Homo sapiens Eukaryotic translation initiation factor 2D (EIF2D) (entries 1 to 267 of 534)

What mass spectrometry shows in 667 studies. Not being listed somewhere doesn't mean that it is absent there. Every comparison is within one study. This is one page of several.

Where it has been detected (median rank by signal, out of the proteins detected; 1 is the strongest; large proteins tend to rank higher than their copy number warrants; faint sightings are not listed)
RC-K8 cells — rank 480 of 7800 (1 study)
T2 cells — rank 700 of 4700 (1 study)
cultured breast cell line — rank 920 of 6900 (1 study)
1BR3-hTERT cells — rank 1200 of 7400 (1 study)
JJN-3 cells — rank 1300 of 8400 (1 study)
NCI-H929 cells — rank 1400 of 8500 (1 study)
GP2d cells — rank 1300 of 6200 (1 study)
SCC13 cells — rank 1100 of 4400 (1 study)
EGI-1 cells — rank 1300 of 5800 (1 study)
hTERT RPE-1 cells — rank 1500 of 7800 (2 studies, 1500 to 1600)
1321N1 cells — rank 1800 of 11000 (1 study)
MCF7-TR cells — rank 980 of 3100 (1 study)
MD55A3 cells — rank 1500 of 7700 (1 study)
JHOC-5 cells — rank 1500 of 6900 (2 studies, 1400 to 1600)
GSC456 glioblastoma stem cells — rank 1500 of 7000 (1 study)
PSN1 cells — rank 1700 of 8900 (1 study)
OCI-Ly1 cells — rank 1700 of 7900 (1 study)
fibroblasts (Homo sapiens with Murine respirovirus) — rank 1700 of 7300 (1 study)
cholangiocytes — rank 1700 of 7500 (1 study)
TIG-3 cells — rank 1600 of 6700 (1 study)
KM12 cells — rank 1700 of 6700 (1 study)
SCaBER cells — rank 1500 of 5400 (1 study)
HFFF-TERT fibroblasts (Homo sapiens with human cytomegalovirus) — rank 1600 of 5800 (1 study)
lymphoma cell lines — rank 2100 of 9100 (1 study)
NALM-6 cells — rank 2000 of 8100 (1 study)
melanoma — rank 1900 of 7400 (2 studies, 1100 to 2700)
HEK293 Flp-In cells — rank 2100 of 8400 (1 study)
PC-3 cells — rank 1800 of 6600 (8 studies, middle half 1700 to 2400)
RPMI-8226 cells — rank 1800 of 6200 (2 studies, 1600 to 2000)
D283 Med cells — rank 2200 of 9600 (1 study)
HMy2.C1R cells — rank 2000 of 7700 (1 study)
skeletal muscle fibers — rank 1300 of 3200 (1 study)
RT-112 cells — rank 1200 of 2600 (1 study)
OECM-1 cells — rank 1900 of 6700 (1 study)
SD-1 cells — rank 1800 of 5700 (1 study)
K562 cells — rank 1800 of 6100 (21 studies, middle half 1500 to 2000)
KG-1 cells — rank 1800 of 6000 (1 study)
mammary epithelial and breast cancer cell lines — rank 1500 of 4300 (1 study)
glioblastoma cells — rank 2200 of 8700 (2 studies, 2100 to 2300)
U2OS cells — rank 1900 of 6500 (14 studies, middle half 1700 to 2800)
293T cells — rank 2100 of 7600 (1 study)
293T cells (Homo sapiens with Severe acute respiratory syndrome coronavirus 2) — rank 2100 of 7600 (1 study)
mesenchymal stem cells — rank 2000 of 6900 (2 studies, 1500 to 2500)
fibroblasts (Homo sapiens with human cytomegalovirus) — rank 2000 of 6600 (1 study)
glioma stem cells — rank 2000 of 7000 (3 studies, 2000 to 2300)
PC-3 and PC-3M cells — rank 1200 of 2600 (1 study)
Flp-In T-REx 293 cells — rank 2200 of 8300 (1 study)
urothelial cells — rank 2200 of 7500 (1 study)
lymphoblastoid cells — rank 1500 of 3600 (2 studies, 1100 to 1800)
T-REx-293 cells — rank 2100 of 7100 (2 studies, 1700 to 2600)
HFFF-TERT fibroblasts (Homo sapiens with Human betaherpesvirus 5) — rank 2100 of 7000 (2 studies, 1900 to 2300)
AML cells — rank 1900 of 5700 (3 studies, 1200 to 2700)
A375R cells — rank 1900 of 5600 (1 study)
LS180 cells — rank 2600 of 11000 (1 study)
HepAD38 cells — rank 1700 of 4400 (1 study)
KM12L4a cells — rank 1900 of 5600 (1 study)
urothelial cells (Homo sapiens with BK polyomavirus) — rank 2200 of 7500 (1 study)
A549 cells (Homo sapiens with Simian adenovirus Y25 with Severe acute respiratory syndrome coronavirus 2) — rank 2000 of 6400 (1 study)
HFFF-TERT fibroblasts — rank 2100 of 6900 (2 studies, 1500 to 2800)
renal proximal tubular epithelial cells (Homo sapiens with BK polyomavirus) — rank 2200 of 7500 (1 study)
Flp-In 293 cells — rank 2300 of 7700 (1 study)
H460 cells — rank 2100 of 6500 (1 study)
NCI-H660 cells — rank 2500 of 9500 (1 study)
MCF10A cells — rank 2100 of 6400 (6 studies, 1600 to 4000)
renal proximal tubular epithelial cells — rank 2300 of 7500 (1 study)
anterior lens capsule — rank 2000 of 5500 (1 study)
mesangial cells — rank 2200 of 6800 (1 study)
Ramos cells — rank 2000 of 5500 (4 studies, 1100 to 2200)
HFFF-TERT fibroblasts (Homo sapiens with Vaccinia virus) — rank 2200 of 6900 (2 studies, 1500 to 2900)
SKOV3-IP1 cells — rank 2100 of 6300 (1 study)
A549-hACE2 cells — rank 2200 of 6700 (1 study)
A549-hACE2 cells (Homo sapiens with Severe acute respiratory syndrome coronavirus 2) — rank 2200 of 6700 (1 study)
A2780 cells — rank 2100 of 6100 (4 studies, 980 to 2500)
cancer-associated fibroblasts — rank 2200 of 6700 (2 studies, 2100 to 2300)
LM2 cells — rank 2300 of 7400 (1 study)
HFFF2 cells — rank 2200 of 6700 (1 study)
Mast97 cells — rank 2600 of 8700 (1 study)
MelJuSo cells — rank 2200 of 6700 (1 study)
MCF7 and T47D cells — rank 2400 of 7400 (1 study)
SK-BR-3 cells — rank 2100 of 5600 (1 study)
KM12C cells — rank 2300 of 6800 (1 study)
kidney tubular epithelial cells — rank 2700 of 9200 (1 study)
blood — rank 1700 of 3400 (1 study)
colorectal cancer organoids — rank 2300 of 6300 (2 studies, 2100 to 2400)
HEK293T cells — rank 2100 of 5700 (35 studies, middle half 1700 to 2600)
HEK293A cells — rank 1900 of 4400 (1 study)
THP-1 macrophages (Homo sapiens with Vaccinia virus) — rank 2400 of 7200 (1 study)
A375 cells — rank 2200 of 6000 (12 studies, middle half 1900 to 2500)
A549 cells (Homo sapiens with Severe acute respiratory syndrome coronavirus 2) — rank 2200 of 6000 (2 studies, 2000 to 2500)
SIG-M5 cells — rank 2200 of 5800 (1 study)
HEK293T cells (Homo sapiens with Severe acute respiratory syndrome coronavirus 2) — rank 2100 of 5200 (1 study)
MM.1S cells — rank 2200 of 5900 (7 studies, 1700 to 3000)
U-87 MG cells — rank 2600 of 7900 (2 studies, 2000 to 3300)
tumor pericytes — rank 2200 of 5600 (1 study)
Jurkat cells — rank 2400 of 6500 (14 studies, middle half 1900 to 2900)
MEL202 R625G-DEG cells — rank 2700 of 7900 (1 study)
OV81.2 cells — rank 2500 of 7200 (1 study)
SK-MEL-147 cells — rank 2700 of 8000 (1 study)
C1R cells — rank 1400 of 2200 (1 study)
subcutaneous adipose tissue — rank 1900 of 3900 (1 study)
SK-N-BE(2) cells — rank 2500 of 6800 (2 studies, 2200 to 2800)
A549-ACE2 cells (Homo sapiens with Severe acute respiratory syndrome coronavirus 2) — rank 2200 of 5200 (3 studies, 2000 to 2600)
A549 cells (Homo sapiens with Influenza A virus) — rank 2800 of 8600 (3 studies, 2500 to 4500)
H441 cells — rank 2700 of 7700 (2 studies, 2300 to 3100)
cancer cell lines — rank 2500 of 6900 (2 studies, 2300 to 2800)
CD34+ hematopoietic stem/progenitor cells — rank 2600 of 7000 (1 study)
skin fibroblasts — rank 1900 of 3900 (4 studies, 1700 to 2100)
hCMEC/D3 cells — rank 2300 of 5500 (2 studies, 1700 to 2900)
HaCaT cells (Homo sapiens with Human alphaherpesvirus 1) — rank 2300 of 5800 (1 study)
SUM159PT cells — rank 2300 of 5600 (5 studies, 1200 to 3300)
HPAC cells — rank 2400 of 6100 (1 study)
MRC-5 cells (Homo sapiens with Simian adenovirus Y25 with Severe acute respiratory syndrome coronavirus 2) — rank 2400 of 5900 (1 study)
KCNR cells — rank 2900 of 8700 (1 study)
CD4+ T cells — rank 2700 of 7700 (2 studies, 1900 to 3500)
SaOS-2 cells — rank 2600 of 7000 (1 study)
MRC-5 cells — rank 2100 of 4700 (2 studies, 1900 to 2400)
A549-ACE2 cells (Homo sapiens with Severe acute respiratory syndrome-related coronavirus) — rank 2200 of 4800 (1 study)
SW1990 cells — rank 2600 of 7000 (1 study)
Huh7 cells (Homo sapiens with Severe acute respiratory syndrome coronavirus 2) — rank 2400 of 5900 (2 studies, 2300 to 2500)
ARPE-19 cells — rank 2900 of 8300 (1 study)
aortic smooth muscle cells — rank 2300 of 5300 (1 study)
SW1463 cells — rank 2900 of 8600 (1 study)
HFFF2 cells (Homo sapiens with Human betaherpesvirus 5) — rank 2600 of 6800 (1 study)
MFM223 and MDA-MB-231 cells — rank 2600 of 6900 (1 study)
ES-2 cells — rank 2200 of 4800 (1 study)
skeletal muscle myotubes — rank 1900 of 3600 (1 study)
T47D cells — rank 2400 of 5600 (5 studies, 2000 to 4300)
HAP1 cells — rank 2700 of 7100 (9 studies, middle half 1900 to 3000)
KM12SM cells — rank 2600 of 6700 (1 study)
A-498 cells — rank 2800 of 7400 (1 study)
SK-MEL-28 cells — rank 3300 of 11000 (1 study)
fibroblasts — rank 2800 of 7300 (3 studies, 1700 to 3200)
aortic endothelial cells — rank 3000 of 8600 (1 study)
dermal microvascular endothelial cells — rank 2600 of 6700 (2 studies, 2500 to 2800)
Panc 10.05 cells — rank 2400 of 5500 (1 study)
T-ALL cells — rank 2800 of 7500 (1 study)
epithelial cells — rank 1700 of 2900 (1 study)
MCF-7 cells — rank 2600 of 6400 (19 studies, middle half 2000 to 3000)
LM3 cells — rank 2400 of 5300 (1 study)
NB1 cells — rank 3000 of 8300 (2 studies, 2700 to 3200)
A549-ACE2 cells — rank 2400 of 5100 (3 studies, 2000 to 2900)
A549 cells — rank 2700 of 6700 (22 studies, middle half 2100 to 3000)
brain endothelial cells — rank 3000 of 8500 (1 study)
HUVEC-CS cells — rank 2500 of 5900 (1 study)
retinal pigment epithelium — rank 2800 of 7100 (1 study)
MAST109 cells — rank 3100 of 8700 (1 study)
cervical squamous cell carcinoma cells — rank 2600 of 6300 (1 study)
RKO cells — rank 2800 of 7000 (5 studies, 1700 to 4100)
HaCaT cells — rank 3000 of 8400 (3 studies, 2300 to 4100)
bone marrow mesenchymal stem cells — rank 2500 of 5500 (2 studies, 2200 to 2800)
embryonic stem cells — rank 3000 of 8100 (4 studies, 2400 to 3500)
Calu-3 cells (Homo sapiens with Severe acute respiratory syndrome coronavirus 2) — rank 2900 of 7400 (3 studies, 2700 to 4200)
organotypic epidermis — rank 2700 of 6700 (1 study)
KYSE-270 cells — rank 3000 of 8300 (1 study)
OKF6/TERT1 cells — rank 2200 of 4100 (1 study)
U1 cells (Homo sapiens with Human immunodeficiency virus 1) — rank 2700 of 6400 (1 study)
mobilized peripheral blood CD34+ cells — rank 3100 of 8300 (1 study)
NCI-H2030 cells — rank 2500 of 5600 (2 studies, 2400 to 2700)
A431 cells — rank 3000 of 8000 (2 studies, 2800 to 3300)
exocrine pancreas — rank 2600 of 5800 (2 studies, 2300 to 2800)
DLD-1 cells — rank 2600 of 5600 (6 studies, 1500 to 3900)
pancreatic cancer cells — rank 2900 of 7000 (2 studies, 1700 to 4000)
LS1034 cells — rank 3000 of 7900 (1 study)
SK-N-SH cells (Homo sapiens with Severe acute respiratory syndrome coronavirus 2) — rank 2300 of 4600 (1 study)
iPSC-derived macrophages — rank 2900 of 7200 (2 studies, 2900 to 3000)
HCT116 cells — rank 2700 of 6000 (24 studies, middle half 2300 to 3000)
LPS141 cells — rank 2800 of 6600 (1 study)
JSQ-3 cells — rank 2000 of 3300 (1 study)
SKM-1 cells — rank 2700 of 6000 (1 study)
AsPC-1 cells — rank 2500 of 5300 (2 studies, 2200 to 2800)
BT-20 cells — rank 3100 of 8100 (1 study)
SNU-387 cells — rank 2800 of 6300 (2 studies, 2400 to 3100)
MDA-MB-231 cells — rank 2700 of 6000 (16 studies, middle half 2300 to 3200)
HEK293 cells — rank 2900 of 6800 (36 studies, middle half 2300 to 3400)
lentoid bodies — rank 3200 of 8700 (1 study)
OCI-AML5 cells — rank 2700 of 5900 (1 study)
ovarian clear cell carcinoma cells — rank 2700 of 6100 (1 study)
OCI-AML2 cells — rank 2700 of 6100 (1 study)
MDA-MB-231-LM2 cells — rank 2600 of 5600 (1 study)
OCI-AML3 cells — rank 2700 of 6000 (1 study)
TEX cells — rank 2900 of 6800 (1 study)
meibomian gland carcinoma cells — rank 2200 of 3800 (1 study)
WM239A cells — rank 3000 of 7200 (1 study)
OPM-2 cells — rank 3200 of 8100 (1 study)
iPSC-derived astrocytes (Homo sapiens with JC polyomavirus) — rank 3100 of 7600 (1 study)
HT-1080 cells — rank 2500 of 5000 (5 studies, 1300 to 2700)
cultured adipocytes — rank 2700 of 6000 (1 study)
metastatic pancreatic ductal adenocarcinoma tumor — rank 3000 of 7000 (1 study)
OVSAHO cells — rank 2500 of 5000 (1 study)
SET-2 cells — rank 2700 of 5900 (1 study)
brain microvascular endothelial cells — rank 2500 of 5100 (4 studies, 2500 to 2700)
DU145 cells — rank 2800 of 6200 (2 studies, 2000 to 3600)
T cells — rank 2400 of 4400 (3 studies, 1800 to 3200)
colon cancer cells — rank 2800 of 6100 (1 study)
Caco-2 cells — rank 2900 of 6800 (3 studies, 2800 to 4400)
SEM cells — rank 3200 of 8100 (1 study)
EOL-1 cells — rank 2800 of 5900 (1 study)
synovial membrane — rank 3000 of 7000 (1 study)
H4 cells — rank 2600 of 5100 (1 study)
Kasumi-1 cells — rank 2600 of 5000 (2 studies, 2400 to 2700)
HCCLM3 cells — rank 2800 of 5800 (1 study)
Huh1 cells — rank 2800 of 5900 (2 studies, 2500 to 3100)
dermal lymphatic endothelial cells — rank 2500 of 4600 (1 study)
pancreatic tumor — rank 3300 of 8200 (2 studies, 2700 to 3900)
trophectoderm-like cells — rank 3400 of 8600 (1 study)
PANC-1 cells — rank 3200 of 7800 (3 studies, 2100 to 4200)
HL-60 cells — rank 2800 of 5700 (3 studies, 2700 to 3100)
Expi293F cells — rank 2100 of 3400 (1 study)
giant cell tumor of bone cells — rank 3100 of 7000 (1 study)
osteoblasts — rank 3100 of 7100 (1 study)
LP-1 cells — rank 3300 of 8100 (1 study)
SNU-423 cells — rank 3000 of 6600 (1 study)
epidermis of skin equivalent — rank 2200 of 3700 (1 study)
T24 cells — rank 3300 of 7700 (2 studies, 2000 to 4500)
MIA PaCa-2 cells — rank 2900 of 6100 (7 studies, 1600 to 3700)
UPMD2 cells — rank 2100 of 3200 (1 study)
ML-2 cells — rank 2800 of 5800 (1 study)
HMC3 cells — rank 3300 of 8100 (2 studies, 2200 to 4400)
KURAMOCHI cells — rank 2600 of 5100 (1 study)
prostate cancer cells — rank 3600 of 9600 (1 study)
foreskin fibroblasts — rank 3200 of 7200 (1 study)
BxPC-3 cells — rank 2200 of 3400 (2 studies, 2100 to 2200)
bone marrow mesenchymal stromal cells — rank 2800 of 5800 (1 study)
prostate tumor orthograft (Homo sapiens with Mus musculus) — rank 2000 of 3000 (1 study)
BJ-5ta cells — rank 3000 of 6400 (1 study)
skeletal muscle — rank 2600 of 4900 (2 studies, 2200 to 3000)
RS4;11 cells — rank 2800 of 5800 (1 study)
UT-7 cells — rank 2900 of 5900 (1 study)
CHME3 cells — rank 2300 of 3800 (1 study)
SK-OV-3 cells — rank 2600 of 4900 (1 study)
endothelial cells — rank 2500 of 4300 (1 study)
endothelial colony forming cells — rank 3400 of 8300 (1 study)
KG-1a cells — rank 2900 of 6000 (1 study)
ME-1 cells — rank 2900 of 5800 (1 study)
liver endothelial cells — rank 3500 of 8400 (1 study)
OV231 cells — rank 3200 of 7200 (1 study)
leukemic stem/progenitor cells — rank 3400 of 7800 (1 study)
HLE-B3 cells — rank 2600 of 4600 (1 study)
Hs 578T cells — rank 2900 of 5600 (2 studies, 2500 to 3200)
U937 cells — rank 3000 of 6100 (4 studies, 2500 to 3400)
MOLT-4 cells — rank 2800 of 5600 (2 studies, 2800 to 2900)
prostate cancer organoids — rank 3200 of 7100 (1 study)
gastric cancer cell lines — rank 3300 of 7500 (1 study)
breast tumor — rank 2800 of 5400 (2 studies, 2200 to 3400)
induced pluripotent stem cells — rank 3400 of 7800 (11 studies, middle half 2700 to 4000)
synovial fibroblasts — rank 3000 of 6000 (1 study)
PL-21 cells — rank 2900 of 5700 (1 study)
limbal epithelial stem cells — rank 2500 of 4100 (1 study)
vertebra — rank 2900 of 5700 (1 study)
HD-MB03 cells — rank 2500 of 4300 (2 studies, 1700 to 3300)
Huh7 cells (Homo sapiens with MERS coronavirus) — rank 3200 of 6900 (1 study)
N/TERT keratinocytes — rank 2600 of 4700 (1 study)
N/TERT-1 keratinocytes — rank 3200 of 6900 (1 study)
NCI-H838 cells — rank 2200 of 3100 (1 study)
SiHa cells (Homo sapiens with Human papillomavirus type 16) — rank 2400 of 3900 (1 study)
lung — rank 3900 of 9800 (2 studies, 3300 to 4500)
BE(2)-C cells — rank 3400 of 7400 (1 study)
Huh7 cells — rank 3400 of 7500 (8 studies, middle half 2500 to 3400)
tonsil — rank 2800 of 5000 (1 study)
stem cell-derived cerebral organoids — rank 2900 of 5600 (1 study)
luminal progenitor cells — rank 3000 of 5800 (1 study)
AC16 cells (Homo sapiens with Severe acute respiratory syndrome coronavirus 2) — rank 2600 of 4400 (1 study)
bone marrow plasma cells — rank 2800 of 4900 (2 studies, 2200 to 3300)
VCaP cells — rank 3300 of 7100 (1 study)
kidney endothelial cells — rank 3600 of 8500 (1 study)
SW620 cells — rank 3200 of 6800 (3 studies, 2800 to 4000)
GAMG cells — rank 3200 of 6600 (1 study)